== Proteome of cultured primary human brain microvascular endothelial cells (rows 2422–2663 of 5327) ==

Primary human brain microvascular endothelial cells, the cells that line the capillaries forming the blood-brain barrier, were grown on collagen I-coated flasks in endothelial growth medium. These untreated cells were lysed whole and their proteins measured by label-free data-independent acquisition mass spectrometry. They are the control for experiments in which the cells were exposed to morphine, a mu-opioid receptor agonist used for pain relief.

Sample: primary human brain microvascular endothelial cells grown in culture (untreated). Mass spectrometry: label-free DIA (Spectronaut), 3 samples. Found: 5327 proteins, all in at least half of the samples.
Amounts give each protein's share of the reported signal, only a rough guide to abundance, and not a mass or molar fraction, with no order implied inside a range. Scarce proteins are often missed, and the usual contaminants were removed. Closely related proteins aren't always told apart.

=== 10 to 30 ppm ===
gene	accession	description
ABHD12	Q8N2K0	Lysophosphatidylserine lipase ABHD12
ADPRS	Q9NX46	ADP-ribosylhydrolase ARH3
AGTRAP	Q6RW13	Type-1 angiotensin II receptor-associated protein
ALAD	P13716	Delta-aminolevulinic acid dehydratase
ANO10	Q9NW15	Anoctamin-10
ARAP1	Q96P48	Arf-GAP with Rho-GAP domain, ANK repeat and PH domain-containing protein 1
ARF5	P84085	ADP-ribosylation factor 5
ARFIP1	P53367	Arfaptin-1
ARHGEF10	O15013	Rho guanine nucleotide exchange factor 10
ARHGEF12	Q9NZN5	Rho guanine nucleotide exchange factor 12
ASAP1	Q9ULH1	Arf-GAP with SH3 domain, ANK repeat and PH domain-containing protein 1
ATG7	O95352	Ubiquitin-like modifier-activating enzyme ATG7
ATL2	Q8NHH9	Atlastin-2
ATP1B1	P05026	Sodium/potassium-transporting ATPase subunit beta-1
ATP6V1D	Q9Y5K8	V-type proton ATPase subunit D
B2M	P61769	Beta-2-microglobulin
BID	P55957	BH3-interacting domain death agonist
BPGM	P07738	Bisphosphoglycerate mutase
BST1	Q10588	ADP-ribosyl cyclase/cyclic ADP-ribose hydrolase 2
BUD31	P41223	Protein BUD31 homolog
C20orf27	_LLSVVPVPEGYSVK_.2	
C7orf50	_SGAELALDYLC[Carbamidomethyl	
CACNA2D1	P54289	Voltage-dependent calcium channel subunit alpha-2/delta-1
CARHSP1	Q9Y2V2	Calcium-regulated heat-stable protein 1
CASP4	P49662	Caspase-4
CASP7	P55210	Caspase-7
CBL	P22681	E3 ubiquitin-protein ligase CBL
CBX5	P45973	Chromobox protein homolog 5
CD2BP2	O95400	CD2 antigen cytoplasmic tail-binding protein 2
CDC34	P49427	Ubiquitin-conjugating enzyme E2 R1
CDK2	P24941	Cyclin-dependent kinase 2
CEMIP2	Q9UHN6	Cell surface hyaluronidase CEMIP2
CIAO2B	Q9Y3D0	Cytosolic iron-sulfur assembly component 2B
CIRBP	Q14011	Cold-inducible RNA-binding protein
CISD2	Q8N5K1	CDGSH iron-sulfur domain-containing protein 2
CLPTM1L	Q96KA5	Lipid scramblase CLPTM1L
COX20	Q5RI15	Cytochrome c oxidase assembly protein COX20, mitochondrial
CPSF3	Q9UKF6	Cleavage and polyadenylation specificity factor subunit 3
CWF19L1	Q69YN2	CWF19-like protein 1
DAB2IP	Q5VWQ8	Disabled homolog 2-interacting protein
DAG1	Q14118	Dystroglycan 1
DCAF8	Q5TAQ9	DDB1- and CUL4-associated factor 8
DDX47	Q9H0S4	Probable ATP-dependent RNA helicase DDX47
DHFR	P00374	Dihydrofolate reductase
DHRS7	Q9Y394	Dehydrogenase/reductase SDR family member 7
DHX16	O60231	Pre-mRNA-splicing factor ATP-dependent RNA helicase DHX16
DHX36	Q9H2U1	ATP-dependent DNA/RNA helicase DHX36
DIAPH2	O60879	Protein diaphanous homolog 2
DIP2B	Q9P265	Disco-interacting protein 2 homolog B
DNAJC2	Q99543	DnaJ homolog subfamily C member 2
DPM3	Q9P2X0	Dolichol-phosphate mannosyltransferase subunit 3
DPP7	Q9UHL4	Dipeptidyl peptidase 2
DTD1	Q8TEA8	D-aminoacyl-tRNA deacylase 1
EBNA1BP2	Q99848	Probable rRNA-processing protein EBP2
EEF2K	O00418	Eukaryotic elongation factor 2 kinase
EFNB1	P98172	Ephrin-B1
EIF1AY	O14602	Eukaryotic translation initiation factor 1A, Y-chromosomal
EIF2D	P41214	Eukaryotic translation initiation factor 2D
EIF4G3	O43432	Eukaryotic translation initiation factor 4 gamma 3
ELMO2	Q96JJ3	Engulfment and cell motility protein 2
EMC4	Q5J8M3	ER membrane protein complex subunit 4
EMC7	Q9NPA0	Endoplasmic reticulum membrane protein complex subunit 7
EML4	Q9HC35	Echinoderm microtubule-associated protein-like 4
ENOPH1	Q9UHY7	Enolase-phosphatase E1
ENTPD1	P49961	Ectonucleoside triphosphate diphosphohydrolase 1
EPS15	P42566	Epidermal growth factor receptor substrate 15
ERLIN1	O75477	Erlin-1
EXOC3	O60645	Exocyst complex component 3
EXOSC1	Q9Y3B2	Exosome complex component CSL4
EXOSC4	Q9NPD3	Exosome complex component RRP41
FAH	P16930	Fumarylacetoacetase
FAM160B1	_IVNSFLC[Carbamidomethyl	
FAM50A	Q14320	Protein FAM50A
FASTKD5	Q7L8L6	FAST kinase domain-containing protein 5, mitochondrial
FBN1	P35555	Fibrillin-1
FBN2	P35556	Fibrillin-2
FIP1L1	Q6UN15	Pre-mRNA 3'-end-processing factor FIP1
FKBP15	Q5T1M5	FK506-binding protein 15
FLAD1	Q8NFF5	FAD synthase
FSTL1	Q12841	Follistatin-related protein 1
GABPA	Q06546	GA-binding protein alpha chain
GAR1	Q9NY12	H/ACA ribonucleoprotein complex subunit 1
GBP1	P32455	Guanylate-binding protein 1
GGCX	P38435	Vitamin K-dependent gamma-carboxylase
GIPC1	O14908	PDZ domain-containing protein GIPC1
GNA13	Q14344	Guanine nucleotide-binding protein subunit alpha-13
GNL3	Q9BVP2	Guanine nucleotide-binding protein-like 3
GSDMD	P57764	Gasdermin-D
GSPT2	Q8IYD1	Eukaryotic peptide chain release factor GTP-binding subunit ERF3B
GYS1	P13807	Glycogen [starch] synthase, muscle
HAT1	O14929	Histone acetyltransferase type B catalytic subunit
HCCS	P53701	Holocytochrome c-type synthase
HECTD3	Q5T447	E3 ubiquitin-protein ligase HECTD3
HERC4	Q5GLZ8	Probable E3 ubiquitin-protein ligase HERC4
HGH1	Q9BTY7	Protein HGH1 homolog
HIBADH	P31937	3-hydroxyisobutyrate dehydrogenase, mitochondrial
HSPB8	Q9UJY1	Heat shock protein beta-8
HTRA2	O43464	Serine protease HTRA2, mitochondrial
IFI35	P80217	Interferon-induced 35 kDa protein
IGBP1	P78318	Immunoglobulin-binding protein 1
IGFBP4	P22692	Insulin-like growth factor-binding protein 4
IGFBP7	Q16270	Insulin-like growth factor-binding protein 7
INPP5D	Q92835	Phosphatidylinositol 3,4,5-trisphosphate 5-phosphatase 1
INTS1	Q8N201	Integrator complex subunit 1
JCAD	Q9P266	Junctional cadherin 5-associated protein
KYAT3	Q6YP21	Kynurenine--oxoglutarate transaminase 3
LAMTOR3	Q9UHA4	Ragulator complex protein LAMTOR3
LARP4	Q71RC2	La-related protein 4
LDLR	P01130	Low-density lipoprotein receptor
LIG3	P49916	DNA ligase 3
LYN	P07948	Tyrosine-protein kinase Lyn
MAN2A1	Q16706	Alpha-mannosidase 2
MAN2B1	O00754	Lysosomal alpha-mannosidase
MCRIP1	C9JLW8	Mapk-regulated corepressor-interacting protein 1
METTL1	Q9UBP6	tRNA (guanine-N(7)-)-methyltransferase
METTL7A	_FYPPGC[Carbamidomethyl	
MGST3	O14880	Glutathione S-transferase 3, mitochondrial
MIA3	Q5JRA6	Transport and Golgi organization protein 1 homolog
MICAL1	Q8TDZ2	[F-actin]-monooxygenase MICAL1
MICOS10	Q5TGZ0	MICOS complex subunit MIC10
MIPEP	Q99797	Mitochondrial intermediate peptidase
MMAB	Q96EY8	Corrinoid adenosyltransferase MMAB
MON2	Q7Z3U7	Protein MON2 homolog
MPG	P29372	DNA-3-methyladenine glycosylase
MPRIP	Q6WCQ1	Myosin phosphatase Rho-interacting protein
MRPL2	Q5T653	Large ribosomal subunit protein uL2m
MRPL21	Q7Z2W9	Large ribosomal subunit protein bL21m
MRPL24	Q96A35	Large ribosomal subunit protein uL24m
MRPL41	Q8IXM3	Large ribosomal subunit protein mL41
MRPL43	Q8N983	Large ribosomal subunit protein mL43
MRPL47	Q9HD33	Large ribosomal subunit protein uL29m
MRPS18B	Q9Y676	Small ribosomal subunit protein mS40
MRPS28	Q9Y2Q9	Small ribosomal subunit protein bS1m
MRPS30	Q9NP92	Large ribosomal subunit protein mL65
MRPS31	Q92665	Small ribosomal subunit protein mS31
MYD88	Q99836	Myeloid differentiation primary response protein MyD88
NBAS	A2RRP1	NBAS subunit of NRZ tethering complex
NCBP1	Q09161	Nuclear cap-binding protein subunit 1
NCK1	P16333	SH2/SH3 adapter protein NCK1
NDUFB8	O95169	NADH dehydrogenase [ubiquinone] 1 beta subcomplex subunit 8, mitochondrial
NDUFS7	O75251	NADH dehydrogenase [ubiquinone] iron-sulfur protein 7, mitochondrial
NDUFS8	O00217	NADH dehydrogenase [ubiquinone] iron-sulfur protein 8, mitochondrial
NEMF	O60524	Ribosome quality control complex subunit NEMF
NEU1	Q99519	Sialidase-1
NKRF	O15226	NF-kappa-B-repressing factor
NOL6	Q9H6R4	Nucleolar protein 6
NOP9	Q86U38	Nucleolar protein 9
NOTCH1	P46531	Neurogenic locus notch homolog protein 1
NR2F2	P24468	COUP transcription factor 2
NUBP2	Q9Y5Y2	Cytosolic Fe-S cluster assembly factor NUBP2
NUDCD2	Q8WVJ2	NudC domain-containing protein 2
OAS3	Q9Y6K5	2'-5'-oligoadenylate synthase 3
OXA1L	Q15070	Mitochondrial inner membrane protein OXA1L
PAAF1	Q9BRP4	Proteasomal ATPase-associated factor 1
PAPOLA	P51003	Poly(A) polymerase alpha
PC	P11498	Pyruvate carboxylase, mitochondrial
PHGDH	O43175	D-3-phosphoglycerate dehydrogenase
PIGK	Q92643	GPI-anchor transamidase
PLEKHO2	Q8TD55	Pleckstrin homology domain-containing family O member 2
PNKP	Q96T60	Bifunctional polynucleotide phosphatase/kinase
POLR2C	P19387	DNA-directed RNA polymerase II subunit RPB3
POLR2E	P19388	DNA-directed RNA polymerases I, II, and III subunit RPABC1
POP1	Q99575	Ribonucleases P/MRP protein subunit POP1
PPIC	P45877	Peptidyl-prolyl cis-trans isomerase C
PPIH	O43447	Peptidyl-prolyl cis-trans isomerase H
PPP1R12C	Q9BZL4	Protein phosphatase 1 regulatory subunit 12C
PPP2R5C	Q13362	Serine/threonine-protein phosphatase 2A 56 kDa regulatory subunit gamma isoform
PQBP1	O60828	Polyglutamine-binding protein 1
PRKD3	O94806	Serine/threonine-protein kinase D3
PRPSAP1	Q14558	Phosphoribosyl pyrophosphate synthase-associated protein 1
PSMD10	O75832	26S proteasome non-ATPase regulatory subunit 10
PTBP3	O95758	Polypyrimidine tract-binding protein 3
PTPN14	Q15678	Tyrosine-protein phosphatase non-receptor type 14
PTPRK	Q15262	Receptor-type tyrosine-protein phosphatase kappa
PYCR2	Q96C36	Pyrroline-5-carboxylate reductase 2
RAB11FIP5	Q9BXF6	Rab11 family-interacting protein 5
RAB27A	P51159	Ras-related protein Rab-27A
RBBP6	Q7Z6E9	E3 ubiquitin-protein ligase RBBP6
RBM17	Q96I25	Splicing factor 45
RFC2	P35250	Replication factor C subunit 2
RPE	Q96AT9	Ribulose-phosphate 3-epimerase
RTF1	Q92541	RNA polymerase-associated protein RTF1 homolog
SEC14L1	Q92503	SEC14-like protein 1
SEC24A	O95486	Protein transport protein Sec24A
SEC61G	P60059	Protein transport protein Sec61 subunit gamma
SEPTIN8	Q92599	Septin-8
SH3D19	Q5HYK7	SH3 domain-containing protein 19
SHFL	Q9NUL5	Shiftless antiviral inhibitor of ribosomal frameshifting protein
SIPA1	Q96FS4	Signal-induced proliferation-associated protein 1
SLC12A2	P55011	Solute carrier family 12 member 2
SLC12A9	Q9BXP2	Solute carrier family 12 member 9
SLC9A3R1	_SVDPDSPAEASGLR_.2	
SMARCC2	Q8TAQ2	SWI/SNF complex subunit SMARCC2
SMPD1	P17405	Sphingomyelin phosphodiesterase
SNRPB2	P08579	U2 small nuclear ribonucleoprotein B''
SPECC1L	Q69YQ0	Cytospin-A
SPG21	Q9NZD8	Maspardin
SRSF5	Q13243	Serine/arginine-rich splicing factor 5
STAM2	O75886	Signal transducing adapter molecule 2
STARD3NL	O95772	STARD3 N-terminal-like protein
STK10	O94804	Serine/threonine-protein kinase 10
STXBP2	Q15833	Syntaxin-binding protein 2
STXBP3	O00186	Syntaxin-binding protein 3
TACO1	Q9BSH4	Translational activator of cytochrome c oxidase 1
TBC1D5	Q92609	TBC1 domain family member 5
TBC1D9B	Q66K14	TBC1 domain family member 9B
TEX10	Q9NXF1	Testis-expressed protein 10
TFPI	P10646	Tissue factor pathway inhibitor
TGFB1I1	O43294	Transforming growth factor beta-1-induced transcript 1 protein
THUMPD1	Q9NXG2	THUMP domain-containing protein 1
THYN1	Q9P016	Thymocyte nuclear protein 1
TIMM8A	O60220	Mitochondrial import inner membrane translocase subunit Tim8 A
TMEM165	Q9HC07	Putative divalent cation/proton antiporter TMEM165
TMEM205	Q6UW68	Transmembrane protein 205
TMX2	Q9Y320	Thioredoxin-related transmembrane protein 2
TRADD	Q15628	Tumor necrosis factor receptor type 1-associated DEATH domain protein
TRNT1	Q96Q11	CCA tRNA nucleotidyltransferase 1, mitochondrial
TSC22D4	Q9Y3Q8	TSC22 domain family protein 4
TSR1	Q2NL82	Pre-rRNA-processing protein TSR1 homolog
TUBGCP3	Q96CW5	Gamma-tubulin complex component 3
TUT7	Q5VYS8	Terminal uridylyltransferase 7
UBE2Q1	Q7Z7E8	Ubiquitin-conjugating enzyme E2 Q1
UBE4B	O95155	Ubiquitin conjugation factor E4 B
UBL4A	P11441	Ubiquitin-like protein 4A
UBXN6	Q9BZV1	UBX domain-containing protein 6
USP47	Q96K76	Ubiquitin carboxyl-terminal hydrolase 47
UTP14A	Q9BVJ6	U3 small nucleolar RNA-associated protein 14 homolog A
VAMP7	P51809	Vesicle-associated membrane protein 7
VPS33A	Q96AX1	Vacuolar protein sorting-associated protein 33A
VPS51	Q9UID3	Vacuolar protein sorting-associated protein 51 homolog
VPS53	Q5VIR6	Vacuolar protein sorting-associated protein 53 homolog
VTI1B	Q9UEU0	Vesicle transport through interaction with t-SNAREs homolog 1B
WDR12	Q9GZL7	Ribosome biogenesis protein WDR12
WDR43	Q15061	WD repeat-containing protein 43
WDR46	O15213	WD repeat-containing protein 46
WDR5	P61964	WD repeat-containing protein 5
XAB2	Q9HCS7	Pre-mRNA-splicing factor SYF1
XRCC1	P18887	DNA repair protein XRCC1
YTHDC2	Q9H6S0	3'-5' RNA helicase YTHDC2
ZC3H15	Q8WU90	Zinc finger CCCH domain-containing protein 15
ZC3H7B	Q9UGR2	Zinc finger CCCH domain-containing protein 7B
ZW10	O43264	Centromere/kinetochore protein zw10 homolog